PF3D7_1309800 Myb-like domain-containing protein, Plasmodium falciparum

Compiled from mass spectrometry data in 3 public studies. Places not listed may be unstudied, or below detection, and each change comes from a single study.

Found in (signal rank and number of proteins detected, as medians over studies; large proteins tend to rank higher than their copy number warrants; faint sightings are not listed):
gametocytes — rank 1400 of 4300 (1 study)
asexual blood stage (Plasmodium falciparum with Homo sapiens) — rank 3000 of 5900 (1 study)

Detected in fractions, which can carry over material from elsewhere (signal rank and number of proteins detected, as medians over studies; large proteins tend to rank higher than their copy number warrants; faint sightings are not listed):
gametocytes, 25-35% sucrose fraction — rank 370 of 1600 (1 study)